Heat shock protein 83 (A0A0K8R8N9) in Ixodes ricinus

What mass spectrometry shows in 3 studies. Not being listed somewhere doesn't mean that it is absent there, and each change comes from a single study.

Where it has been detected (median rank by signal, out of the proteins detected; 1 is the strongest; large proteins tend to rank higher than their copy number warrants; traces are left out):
midgut	no. 92 of 820 (3 studies, 80 to 180)

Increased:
midgut of Ixodes ricinus nymphs; two days of feeding vs unfed: 1.9-fold (n=3)
midgut of Ixodes ricinus nymphs; fully fed vs unfed: 2.3-fold (n=3)
midgut of adult female Ixodes ricinus ticks; 1 day of feeding vs unfed: 2.2-fold (n=3)
midgut of adult female Ixodes ricinus ticks; 3 days of feeding vs unfed: 1.9-fold (n=3)
midgut of adult female Ixodes ricinus ticks; 5 days of feeding vs unfed: 2.2-fold (n=3)

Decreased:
midgut of adult female Ixodes ricinus ticks; 4 days after detachment vs unfed: 4.3-fold (n=3)
midgut of adult female Ixodes ricinus ticks; 6 days after detachment vs unfed: 13-fold (n=3)